NCU06417 – Uracil-5-carboxylate decarboxylase in Neurospora crassa

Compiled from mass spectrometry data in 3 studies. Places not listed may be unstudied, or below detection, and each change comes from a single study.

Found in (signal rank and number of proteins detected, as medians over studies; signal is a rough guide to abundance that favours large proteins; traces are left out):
- mycelium [#440 of 3600 (1 study)]
- conidia [#1100 of 3600 (1 study)]
- cultured cells [#1200 of 3200 (2 studies, 930 to 1600)]